# Salmo salar LOC106586750 (Malic enzyme)

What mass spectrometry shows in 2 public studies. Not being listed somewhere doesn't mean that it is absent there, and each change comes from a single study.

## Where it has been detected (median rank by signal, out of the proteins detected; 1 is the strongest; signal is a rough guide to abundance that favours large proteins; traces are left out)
- telencephalon — no. 320 of 9700 (1 study)
- pituitary gland — no. 560 of 9400 (1 study)
- optic tectum — no. 580 of 9400 (1 study)
- medulla oblongata — no. 640 of 9100 (1 study)
- cerebellum — no. 750 of 9300 (1 study)
- foodcrust — no. 120 of 190 (1 study)